Sp7 (Serine protease 7) in Drosophila melanogaster

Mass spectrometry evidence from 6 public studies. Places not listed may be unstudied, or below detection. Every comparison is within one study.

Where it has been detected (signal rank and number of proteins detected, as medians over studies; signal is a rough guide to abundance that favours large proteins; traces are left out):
head [no. 2100 of 5300 (3 studies, 1600 to 3000)]
prepupa [no. 3000 of 6900 (1 study)]
larva [no. 2800 of 5100 (2 studies, 2400 to 3200)]

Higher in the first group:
salm knockdown vs wild type [indirect flight muscles of adult Drosophila melanogaster]: 2.4× (n=2)